== ALA2_3, Alanine aminotransferase 2 in Zea mays [A0A317YIT9] ==

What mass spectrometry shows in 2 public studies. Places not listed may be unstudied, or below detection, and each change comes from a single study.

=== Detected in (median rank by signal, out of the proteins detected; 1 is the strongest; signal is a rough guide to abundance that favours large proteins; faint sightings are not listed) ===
* callus  no. 480 of 1400 (1 study)
* embryo  no. 600 of 1700 (1 study)
* root  no. 1100 of 5200 (1 study)

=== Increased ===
* mature embryo vs immature embryo, in mature zygotic embryos of maize Tuxpeño VS-535 vs immature zygotic embryos of maize Tuxpeño VS-535: 1.8-fold (n=3)